## Nucleolus and neural progenitor protein (NEPRO) in Homo sapiens [Q6NW34]

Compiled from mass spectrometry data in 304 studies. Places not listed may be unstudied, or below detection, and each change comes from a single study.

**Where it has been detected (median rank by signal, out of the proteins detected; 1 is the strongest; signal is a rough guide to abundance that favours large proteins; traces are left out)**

iPSC-derived midbrain progenitor cells; #1500 of 6700 (1 study)
NCI-H929 cells; #1900 of 8500 (1 study)
fibroblasts (Homo sapiens with Human betaherpesvirus 5); #1700 of 6900 (1 study)
HEK293 Flp-In cells; #2000 of 8400 (1 study)
K029A cells; #1800 of 6600 (1 study)
JJN-3 cells; #2100 of 8400 (1 study)
blastocyst; #1800 of 5800 (1 study)
RC-K8 cells; #2100 of 7800 (1 study)
embryoid bodies; #2100 of 7200 (1 study)
ovarian clear cell carcinoma cells; #2000 of 6100 (1 study)
hESC-derived organoids; #2200 of 7200 (1 study)
A549 cells (Homo sapiens with Influenza A virus); #2400 of 8800 (2 studies, 1400 to 3500)
embryonic stem cells; #2300 of 8000 (4 studies, 2100 to 2900)
CHME3 cells; #1800 of 3800 (1 study)
LNCaP AI cells; #2500 of 6700 (1 study)
HT-1080 cells; #2800 of 8500 (2 studies, 2500 to 3100)
ovarian tumor; #2800 of 8100 (2 studies, 2300 to 3300)
RKO cells; #2600 of 6500 (6 studies, 1300 to 4300)
TIG-3 cells; #2700 of 6700 (1 study)
U937 cells; #2800 of 7300 (1 study)
Hs 578T cells; #2500 of 5800 (1 study)
A549-hACE2 cells (Homo sapiens with Severe acute respiratory syndrome coronavirus 2); #2700 of 6700 (1 study)
A549-hACE2 cells; #2700 of 6700 (1 study)
AMO-1 cells; #1800 of 2600 (1 study)
germinal vesicle oocytes; #2700 of 6000 (1 study)
MD55A3 cells; #3000 of 7700 (1 study)
2-cell embryo; #2700 of 6100 (1 study)
Huh7 cells (Homo sapiens with Severe acute respiratory syndrome coronavirus 2); #3000 of 7600 (1 study)
mesenchymal stem cells; #3000 of 7200 (2 studies, 2200 to 3700)
293T cells; #3100 of 7600 (1 study)
NALM-6 cells; #3200 of 8100 (1 study)
D283 Med cells; #3500 of 9600 (1 study)
293T cells (Homo sapiens with Severe acute respiratory syndrome coronavirus 2); #3100 of 7600 (1 study)
HaCaT cells (Homo sapiens with Human alphaherpesvirus 1); #2900 of 6600 (1 study)
SEM cells; #3300 of 8100 (1 study)
HEK293T cells; #3200 of 7600 (13 studies, middle half 2700 to 3700)
DAOY cells; #3100 of 7000 (1 study)
MCF10A cells; #3200 of 7200 (5 studies, 2400 to 4900)
SUM159PT cells; #2900 of 6000 (4 studies, 2600 to 3600)
VL-17A cells; #3000 of 6100 (1 study)
foreskin fibroblasts; #3300 of 7200 (1 study)
OVCAR-3 cells; #3600 of 8700 (2 studies, 3000 to 4200)
A549-ACE2 cells (Homo sapiens with Severe acute respiratory syndrome coronavirus 2); #3100 of 6300 (1 study)
BLM cells; #3400 of 7700 (1 study)
KYSE-270 cells; #3500 of 8300 (1 study)
HepG2 cells; #3500 of 8200 (5 studies, 2500 to 5000)
cultured breast cell line; #3300 of 6900 (1 study)
OCI-AML3 cells; #2600 of 4300 (1 study)
HT-29 cells; #3600 of 8300 (4 studies, 2800 to 5800)
A549-ACE2 cells; #3200 of 6300 (1 study)
KM12 cells; #3300 of 6700 (1 study)
testis; #3100 of 5700 (1 study)
kidney tubular epithelial cells; #3900 of 9200 (1 study)
ARPE-19 cells; #3300 of 6600 (2 studies, 2400 to 4300)
OV231 cells; #3500 of 7200 (1 study)
induced pluripotent stem cells; #3600 of 7800 (13 studies, middle half 2700 to 4300)
SK-MEL-28 cells; #4300 of 11000 (1 study)
CD4+ T cells; #3700 of 7700 (2 studies, 2400 to 4900)
CD34+ hematopoietic stem/progenitor cells; #3600 of 7000 (1 study)
bone marrow mesenchymal stem cells; #3600 of 7100 (1 study)
T47D cells; #3200 of 5600 (1 study)
HEK293T cells (Homo sapiens with Severe acute respiratory syndrome coronavirus 2); #3100 of 5200 (1 study)
ERα-CALUX cells; #3000 of 4700 (1 study)
naive pluripotent stem cells; #2900 of 4300 (1 study)
pluripotent stem cells; #3300 of 5600 (1 study)
MDA-MB-231-LM2 cells; #3300 of 5600 (1 study)
SNU-C5 cells (Homo sapiens with Escherichia coli); #4200 of 9100 (1 study)
iPS cells; #3800 of 7100 (2 studies, 2800 to 4700)
LNCaP cells; #3900 of 7700 (2 studies, 3800 to 4000)
N/TERT-1 keratinocytes; #3700 of 6900 (1 study)
fibroblasts; #3800 of 7000 (2 studies, 2400 to 5100)
SK-MEL-147 cells; #4000 of 8000 (1 study)
OCI-Ly1 cells; #4000 of 7900 (1 study)
SU.86.86 cells; #4000 of 7900 (1 study)
tumor pericytes; #3400 of 5600 (1 study)
lymphoma cell lines; #4300 of 9100 (1 study)
trophectoderm-like cells; #4200 of 8600 (1 study)
T-ALL cells; #3900 of 7500 (1 study)
1BR3-hTERT cells; #3900 of 7400 (1 study)
SK-BR-3 cells; #3400 of 5600 (1 study)
SNU-C5 cells; #4100 of 8000 (1 study)
A673 cells; #3600 of 6300 (1 study)
Jurkat cells; #4000 of 7600 (6 studies, 2900 to 5000)
U2OS cells; #4000 of 7600 (7 studies, 1600 to 4600)
A431 cells; #4100 of 8000 (2 studies, 3800 to 4400)
A549 cells; #4000 of 7500 (13 studies, middle half 3100 to 4300)
1321N1 cells; #4800 of 11000 (1 study)
MM.1S cells; #4000 of 7600 (2 studies, 3900 to 4200)
HCT116 cells; #3900 of 7200 (13 studies, middle half 3600 to 4100)
neural progenitor cells; #4000 of 7500 (2 studies, 3800 to 4200)
K562 cells; #4000 of 7400 (12 studies, middle half 3300 to 4800)
lentoid bodies; #4400 of 8700 (1 study)
BT-20 cells; #4200 of 8100 (1 study)
giant cell tumor of bone cells; #3900 of 7000 (1 study)
MOLT-4 cells; #3300 of 5000 (1 study)
prostate cancer cells; #4600 of 9600 (1 study)
MDA-MB-231 cells; #4400 of 8500 (6 studies, 2700 to 6200)
A375 cells; #4200 of 8000 (5 studies, 3100 to 4900)
MEL202 R625G-DEG cells; #4200 of 7900 (1 study)
BT-474 cells; #4200 of 7700 (2 studies, 3500 to 4800)
induced hepatocytes; #3600 of 5900 (1 study)
CD8+ CAR-T cells; #3800 of 6400 (1 study)
THP-1 macrophages; #3800 of 6300 (2 studies, 3600 to 4000)
Flp-In T-REx 293 cells; #4400 of 8300 (1 study)
MV4-11 cells; #4100 of 7400 (3 studies, 3700 to 5300)
22Rv1 cells; #4000 of 7000 (2 studies, 3800 to 4300)
PANC-1 cells; #4000 of 6800 (2 studies, 3500 to 4500)
THP-1 cells; #3800 of 6100 (5 studies, 770 to 4500)
KCNR cells; #4500 of 8700 (1 study)
colorectal cancer organoids; #3800 of 6200 (1 study)
A549 cells (Homo sapiens with Simian adenovirus Y25 with Severe acute respiratory syndrome coronavirus 2); #3900 of 6400 (1 study)
CD4+ CAR-T cells; #3500 of 5100 (1 study)
SK-N-BE(2) cells; #4000 of 6800 (2 studies)
PSN1 cells; #4600 of 8900 (1 study)
THP-1 macrophages (Homo sapiens with Vaccinia virus); #4100 of 7200 (1 study)
Huh7 cells (Homo sapiens with MERS coronavirus); #4000 of 6900 (1 study)
BT-549 cells; #4200 of 7500 (1 study)
SW1990 cells; #4100 of 7000 (1 study)
MDA-MB-468 cells; #4400 of 8200 (2 studies, 3600 to 5300)
SH-SY5Y cells; #4700 of 9000 (6 studies, 3400 to 5600)
SK-MEL-2 cells; #4000 of 6600 (1 study)
LS1034 cells; #4400 of 7900 (1 study)
osteoblasts; #4100 of 7100 (1 study)
SW480 cells; #4300 of 7700 (4 studies, 1800 to 5100)
A549 cells (Homo sapiens with Human adenovirus C serotype 5); #3700 of 5600 (1 study)
cancer cell lines; #4200 of 7300 (1 study)
NCI-H1975 cells; #4400 of 7900 (1 study)
Calu-3 cells; #4300 of 7400 (1 study)
HAP1 cells; #4200 of 7100 (9 studies, middle half 3600 to 4400)
Caco-2 cells; #4300 of 7400 (1 study)
Caco-2 cells (Homo sapiens with Severe acute respiratory syndrome coronavirus 2); #4300 of 7400 (1 study)
Huh7 cells; #4300 of 7500 (6 studies, 3000 to 5500)
DLD-1 cells; #4800 of 9300 (2 studies, 4300 to 5400)
melanoma cells; #4300 of 7400 (1 study)
NB1 cells; #4600 of 8300 (2 studies, 4000 to 5100)
cultured cancer cells; #4600 of 8300 (1 study)
osteosarcoma cells; #4300 of 7100 (1 study)
PC-3 cells; #4500 of 7900 (2 studies, 4300 to 4700)
mesangial cells; #4200 of 6800 (1 study)
heart left ventricle; #3800 of 5500 (1 study)
peripheral blood mononuclear cells; #3900 of 5900 (1 study)
OV81.2 cells; #4300 of 7200 (1 study)
HCT-15 cells; #3800 of 5400 (1 study)
dermal microvascular endothelial cells; #4100 of 6500 (1 study)
MelJuSo cells; #4200 of 6700 (1 study)
HMC3 cells; #4600 of 8100 (2 studies, 4300 to 4900)
HPAC cells; #4000 of 6100 (1 study)
BE(2)-C cells; #4400 of 7400 (1 study)
MFM223 and MDA-MB-231 cells; #4300 of 6900 (1 study)
colorectal tumor; #5200 of 10000 (1 study)
stem cell-derived cerebral organoids; #3900 of 5600 (1 study)
KM12L4a cells; #3900 of 5600 (1 study)
Calu-3 cells (Homo sapiens with Severe acute respiratory syndrome coronavirus 2); #4500 of 7400 (1 study)
tumor; #4100 of 6200 (1 study)
LM2 cells; #4500 of 7400 (1 study)
MCF-7 cells; #4600 of 7800 (7 studies, 3600 to 5400)
iPSC-derived cardiomyocytes; #5500 of 11000 (1 study)
SaOS-2 cells; #4400 of 7000 (1 study)
induced neurons; #4800 of 8100 (2 studies, 4000 to 5500)
MIA PaCa-2 cells; #4400 of 6900 (4 studies, 3200 to 4600)
LS180 cells; #5500 of 11000 (1 study)
GP2d cells; #4200 of 6200 (1 study)
LPS141 cells; #4300 of 6600 (1 study)
hTERT RPE-1 cells; #4700 of 7800 (2 studies, 3500 to 5900)
placenta barrier model; #4500 of 7000 (1 study)
Merkel cell carcinoma xenograft tumor (Homo sapiens with Mus musculus); #5500 of 11000 (1 study)
glioma stem cells; #4900 of 8500 (2 studies, 3900 to 6000)
OVCAR-8 cells; #4400 of 6600 (1 study)
iPSC-derived neural cells; #4900 of 8300 (1 study)
LP-1 cells; #4900 of 8100 (1 study)
NCI-H660 cells; #5300 of 9500 (1 study)
OPM-2 cells; #4900 of 8100 (1 study)
T-REx-293 cells; #5200 of 8900 (1 study)
PEO1 cells; #4400 of 6300 (1 study)
iPSC-derived neuronal cells; #4900 of 7600 (1 study)
valve interstitial cells; #4900 of 7600 (1 study)
iPSC-derived endothelial cells; #4600 of 6700 (1 study)
KM12C cells; #4600 of 6800 (1 study)
AsPC-1 cells; #4600 of 6700 (1 study)
HEK293 cells; #5100 of 8100 (15 studies, middle half 4300 to 5400)
HMy2.C1R cells; #5000 of 7700 (1 study)
renal proximal tubular epithelial cells (Homo sapiens with BK polyomavirus); #4900 of 7500 (1 study)
renal proximal tubular epithelial cells; #5000 of 7500 (1 study)
HFFF-TERT fibroblasts (Homo sapiens with Human betaherpesvirus 5); #5000 of 7800 (1 study)
NCI-H2030 cells; #5100 of 7900 (1 study)
SW620 cells; #4700 of 6800 (1 study)
glioblastoma cells; #5300 of 8700 (2 studies, 4200 to 6500)
gastric cancer cell lines; #5000 of 7500 (1 study)
HaCaT cells; #5300 of 8400 (3 studies, 2900 to 5400)
HFFF-TERT fibroblasts (Homo sapiens with human cytomegalovirus); #4900 of 7300 (1 study)
mobilized peripheral blood CD34+ cells; #5300 of 8300 (1 study)
urothelial cells (Homo sapiens with BK polyomavirus); #5000 of 7500 (1 study)
A2780 cells; #5100 of 7600 (2 studies, 4800 to 5300)
iPSC-derived astrocytes (Homo sapiens with JC polyomavirus); #5100 of 7600 (1 study)
HUVEC; #5500 of 8900 (2 studies, 5200 to 5800)
urothelial cells; #5100 of 7500 (1 study)
fibroblasts (Homo sapiens with Murine respirovirus); #5000 of 7300 (1 study)
iPSC-derived dopaminergic neurons; #5600 of 8800 (1 study)
cholangiocytes; #5200 of 7500 (1 study)
aortic endothelial cells; #5700 of 8600 (1 study)
brain endothelial cells; #5700 of 8500 (1 study)
leukemic stem/progenitor cells; #5500 of 7800 (1 study)
lung endothelial cells; #5800 of 8500 (1 study)
endothelial colony forming cells; #5700 of 8300 (1 study)
Mast97 cells; #5900 of 8700 (1 study)
iPSC-derived macrophages; #6100 of 9100 (1 study)
COR-L24 cells; #5900 of 8500 (1 study)
kidney endothelial cells; #5900 of 8500 (1 study)
MAST109 cells; #6100 of 8700 (1 study)

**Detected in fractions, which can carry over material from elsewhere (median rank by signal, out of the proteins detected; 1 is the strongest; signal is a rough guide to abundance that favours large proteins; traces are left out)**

RPE1 cells, chromatin; #840 of 4600 (1 study)
Huh7 cells, nucleus; #980 of 4200 (1 study)
foreskin fibroblasts, nucleus; #1300 of 4500 (1 study)
HEK293T cells, microsomes; #1600 of 5600 (1 study)
IMR-90 cells, insoluble fraction; #2100 of 7300 (1 study)

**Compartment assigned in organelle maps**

nucleus; U2OS cells, NCI-H1975 cells, NCI-H727 cells, Flp-In 293 cells, CFBE41o- cells

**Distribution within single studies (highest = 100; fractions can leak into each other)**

KYSE-270 cells 100, SU.86.86 cells 70, COR-L24 cells 30, TT cells 14
induced pluripotent stem cells 100, iPSC-derived endothelial cells 37, HUVEC 32
BLM cells 100, A431 cells 87, SK-MEL-2 cells 78, LPS141 cells 77, down to NCI-H2030 cells 40
MIA PaCa-2 cells 100, PANC-1 cells 85, SW1990 cells 63, HPAC cells 61, down to Panc 10.05 cells 34
fractions of HEK293T cells: SEC61b-positive ER membrane vesicles 100, microsomes 67, whole 46

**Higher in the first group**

BRAF-inhibitor-resistant human A375R melanoma cells selected with PLX4032; CR-1-31-B (10 nM, 36 h) vs DMSO: 1.5x (n=4)
primary B cells isolated from human peripheral blood and cultured; EBV infection (2 days) vs uninfected: 1.5x (n=3)
primary B cells isolated from human peripheral blood and cultured; EBV infection (4 days) vs uninfected: 1.6x (n=3)
primary B cells isolated from human peripheral blood and cultured; EBV infection (7 days) vs uninfected: 1.5x (n=3)
primary B cells isolated from human peripheral blood and cultured; EBV infection (14 days) vs uninfected: 1.3x (n=3)
primary B cells isolated from human peripheral blood and cultured; EBV infection (28 days) vs uninfected: 1.4x (n=3)
crude chromatin fraction of human HEK293 cells; heat shock vs control: 2.2x (n=3)
human HT-29 colorectal adenocarcinoma cells; 50 µM mitragynine (24 h) vs DMSO vehicle: 2x (n=5)
human induced pluripotent stem cells 201B7 vs human dermal fibroblasts HDF1388 in culture; iPSC 201B7 vs parental dermal fibroblasts: 3x (n=3)
human induced pluripotent stem cells differentiated into keratinocytes in culture; passage 0 vs day 17 of differentiation: 1.5x (n=5)
human NGN3-inducible iPSC-derived neurons (NGN3m line) differentiated in culture; day 5 vs day 3 of doxycycline-induced NGN3 differentiation: 2.1x (n=3)
human Jurkat T cells; activation for 6 h vs unstimulated: 1.7x (n=3)
human MIA PaCa-2 pancreatic cancer cells; JPH203 vs untreated: 1.3x (n=3)
human SKBR3 cells; 10-fold excess cysteine vs complete medium (24 h): 1.7x (n=3)
human THP-1 cells; Semliki Forest virus infection vs mock: 1.9x (n=4)
human UM-Chor1 chordoma cells expressing Cas9; TBXT-inhibiting DARPin D4 vs control DARPin E3_5, both with non-targeting sgRNA: 1.6x (n=3)
human UM-Chor1 chordoma cells expressing Cas9; TBXT-inhibiting DARPin D4 vs control DARPin E3_5, both with IGFBP3 knockout: 1.6x (n=3)

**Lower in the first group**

human A375 melanoma cells; A922500 (DGAT1 inhibitor, 72 h) vs untreated: 1.7x (n=3)
10-week cortical organoids differentiated from human induced pluripotent stem cells vs human induced pluripotent stem cells (UCLiOO017-A-1 line); cortical organoids (IDMA medium) vs undifferentiated iPSCs: quantified only in iPSC (n=3)
human neural stem cells differentiated in culture for 14 days vs human neural stem cells in culture; 14 days of differentiation (PBS) vs undifferentiated: 1.6x (n=3)
FACS-sorted erythroid cells from in vitro differentiation of human CD34+ hematopoietic stem and progenitor cells; orthochromatic stage vs polychromatophilic stage: 4.4x (n=4)
human HEK293 wild-type cells; hypoxia (1% O2, 1 week) vs normoxia (21% O2): 1.8x (n=3)
human HEK293T cells; chronic heat stress 39 °C for 4 days vs 37 °C, Hsp90α knockout: 1.7x (n=3)
human HEK293T cells; chronic heat stress 39 °C for 4 days vs 37 °C, Hsp90β knockout: 1.7x (n=3)
CD34-positive hematopoietic stem cells from mobilized peripheral blood of healthy donors, expanded in vitro; 14 days on 2D polystyrene vs day 0: 1.7x (n=4)
induced hepatocytes differentiated from human iPSCs in culture vs human induced pluripotent stem cells; induced hepatocytes vs iPSCs, both control: 1.7x (n=5)
human hiPSC-derived Ngn2-induced neurons vs human hiPSCs; Ngn2-induced neurons (18 days) vs hiPSCs: 3.3x (n=2)
H9 human embryonic stem cells differentiating into induced neurons by NGN2 induction; day 1 vs day 0 of neuronal differentiation: 1.4x (n=2)
H9 human embryonic stem cells differentiating into induced neurons by NGN2 induction; day 2 vs day 0 of neuronal differentiation: 1.3x (n=2)
H9 human embryonic stem cells differentiating into induced neurons by NGN2 induction; day 6 vs day 0 of neuronal differentiation: 1.5x (n=2)
H9 human embryonic stem cells differentiating into induced neurons by NGN2 induction; day 8 vs day 0 of neuronal differentiation: 1.7x (n=2); this study has 2 more such comparisons
human iPSC-derived cells carrying doxycycline-inducible NGN2, cultured feeder-free; day 7 of neuronal induction vs undifferentiated iPSCs: 2x (n=3)
human iPSC-derived cells carrying doxycycline-inducible NGN2, cultured feeder-free; day 14 of neuronal induction vs undifferentiated iPSCs: 1.9x (n=3)
human iPSC-derived endothelial cells vs human induced pluripotent stem cells; iPSC-derived endothelial cells (day 21) vs undifferentiated iPSCs: 2.6x (n=3)
human induced pluripotent stem cells differentiated into keratinocytes in culture; day 17 of differentiation vs day 0: 2.6x (n=5)
human KOLF2.1J iPSCs differentiated into neurons in culture; day 21 of neuronal differentiation vs undifferentiated iPSCs: 3.9x (n=5)
human NGN3-inducible iPSC-derived neurons (NGN3m line) differentiated in culture; day 3 vs day 0 of doxycycline-induced NGN3 differentiation: 2x (n=3)
human jejunal enteroids derived from adult stem cells; apical-out suspension culture vs Matrigel culture, both in differentiation medium for 6 days: 5.6x (n=4)
human K029A melanoma cells; chronic BRAF-inhibitor resistant vs parental, both DMSO-treated: 1.5x (n=3)
human K562 cells stably transduced with a lentiviral vector; LIN28A overexpression vs empty vector: 1.5x (n=3)
human MDA-MB-231 breast cancer cells; palbociclib (7 days) vs DMSO, in serum-containing medium: 1.7x (n=2)
human MDA-MB-231 breast cancer cells; palbociclib (7 days) vs DMSO, serum-free medium for the last 24 h: 1.6x (n=3)
human PaTu-8902 pancreatic cancer cells; 5 uM brequinar (24 h) vs DMSO: 1.7x (n=3)
human PaTu-8902 pancreatic cancer cells; 500 nM brequinar (7 days) vs DMSO: 1.7x (n=3)
human PaTu-8902 pancreatic cancer cells; 5 uM brequinar (7 days) vs DMSO: 1.8x (n=3)
human PaTu-8988T pancreatic cancer cells; 5 uM brequinar (24 h) vs DMSO: 1.6x (n=3)
human ReNcell neural stem cells differentiated into neurons; day 8 vs day 0 of neuronal induction, 2D culture: 2.1x (n=2)
human ReNcell neural stem cells differentiated into neurons; day 18 vs day 0 of neuronal induction, 2D culture: 1.9x (n=2)
human ReNcell neural stem cells differentiated into neurons; day 3 vs day 0 of neuronal induction, 3D culture: 2.1x (n=2)
human SH-SY5Y neuroblastoma cells; differentiated vs undifferentiated, wild type: 1.7x (n=3)
human U1 promonocytic cells latently infected with HIV-1; DON plus prostratin vs untreated: 1.3x (n=3)
human U251 glioblastoma cells under continuous temozolomide treatment; temozolomide for 10 days vs untreated: 1.5x (n=5)
human WI-38 fibroblast cells; aging vs control: 1.8x

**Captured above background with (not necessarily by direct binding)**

anti-p62 immunoprecipitates from human A549 cells vs IgG control immunoprecipitates from human A549 cells; p62 pull-down vs IgG control, untreated cells: 6.1x (n=4)
engineered vascular tissues (fibrin-based 3D hydrogels) from primary human aortic smooth muscle cells, deglycosylated; guanidine-extracted ECM-enriched fraction vs tissue lysis buffer soluble fraction: 6.7x (n=7)
streptavidin pull-downs of BioID-labelled proteins from human Flp-In T-REx 293 cells; PIH1D1 BioID vs EGFP BioID, with FBS: quantified only in PIH1D1 FBS (n=3)
streptavidin pull-downs of BioID-labelled proteins from human Flp-In T-REx 293 cells; RPAP3 BioID vs EGFP BioID, with FBS: quantified only in RPAP3 FBS (n=3)
streptavidin pull-downs of APEX2-labelled proteins from human HEK293 cells expressing APEX2-fused constructs; wild-type TTP-APEX2 pull-down vs GFP-APEX2 pull-down: 2x (n=3)
anti-FLAG pull-downs from nuclear extract of human induced pluripotent stem cells; MBD3-3xFLAG pull-down vs untagged control pull-down: quantified only in MBD3-FLAG (n=3)
anti-ERalpha chromatin immunoprecipitates from human MCF-7 cells vs anti-IgG chromatin immunoprecipitates from human MCF-7 cells; ERalpha ChIP vs IgG control: 2.1x (n=3)
GFP-Trap pull-downs from human U2OS cells with doxycycline-inducible GFP-FAM111 constructs; GFP-FAM111A wild type with doxycycline vs no doxycycline: quantified only in FAM111A WT (n=3)

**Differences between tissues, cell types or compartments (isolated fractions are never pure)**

Homo sapiens CD4+ T cells; nucleus vs cytosol, resting cells: 3.5x higher (n=3)
Homo sapiens; fibroblasts vs iPSCs: 1.7x lower (n=3)
Homo sapiens; foreskin fibroblasts vs H9 embryonic stem cells: 1.3x lower (n=3)
Homo sapiens HEK293F cells; nuclear fraction vs cytoplasmic fraction: quantified only in nucleus input (n=4)
human HEK293T cells expressing cleavable epitope-tagged SEC61b; microsomes vs cell lysate: 1.4x higher (n=3)
Homo sapiens; HT-29 cells vs iPSCs: 1.4x lower (n=3)
Homo sapiens; HUVECs vs iPSCs: 3.1x lower (n=3)

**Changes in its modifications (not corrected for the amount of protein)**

S265 phosphorylation (Q6NW34): human BL-2 Burkitt lymphoma cells; 30 min anti-IgM stimulation vs unstimulated, both with DMSO solvent: 2.2x lower (n=2)
S265 phosphorylation (Q6NW34): human HCT116 cells; Salmonella infection (2 h) vs uninfected: 2.3x lower (n=3)
S265 phosphorylation (Q6NW34): human PANC-1 pancreatic carcinoma cells; vvDD-IL2 vaccinia virus infection vs mock: 1.7x lower (n=4)
S265 phosphorylation (Q6NW34): human RPE1 epithelial cells; DYRK1B-SFB overexpression (doxycycline, 36 h) vs DYRK1B control line: 1.5x lower (n=2)
S265 phosphorylation (Q6NW34): human pluripotent stem cells differentiating into cerebral organoids; 8 days vs 0 min of differentiation: 1.4x lower (n=4)
S265 phosphorylation (Q6NW34): human SW-480 colorectal adenocarcinoma cells; LB-100 (4 µM, 12 h) vs untreated: 2.6x higher (n=4)
T351 phosphorylation (Q6NW34): human BL-2 Burkitt lymphoma cells; 30 min anti-IgM stimulation vs unstimulated, both with DMSO solvent: 2.6x lower (n=2)